**7-Ketolithocholic acid**

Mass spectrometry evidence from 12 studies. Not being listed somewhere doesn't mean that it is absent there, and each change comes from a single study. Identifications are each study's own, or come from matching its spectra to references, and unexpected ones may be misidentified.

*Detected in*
  feces (Mus musculus)  4 studies
  blood serum (Homo sapiens)  2 studies
  feces (Homo sapiens)  1 study
  blood plasma (Homo sapiens)  1 study
  small intestine contents (Mus musculus)  1 study
  cecum (Mus musculus)  1 study
  proximal small intestine contents (Mus musculus)  1 study
  mid small intestine contents (Mus musculus)  1 study
  distal small intestine contents (Mus musculus)  1 study
  feces (Mus musculus with Limosilactobacillus reuteri)  1 study
  feces (microbial community with Homo sapiens)  1 study

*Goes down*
  luminal contents of the distal small intestine of C57BL/6 mice | amoxicillin vs vehicle | 22-fold (n=6)
  luminal contents of the mid small intestine of C57BL/6 mice | amoxicillin vs vehicle | 12-fold (n=6)
  luminal contents of the proximal small intestine of C57BL/6 mice | amoxicillin vs vehicle | 18-fold (n=6)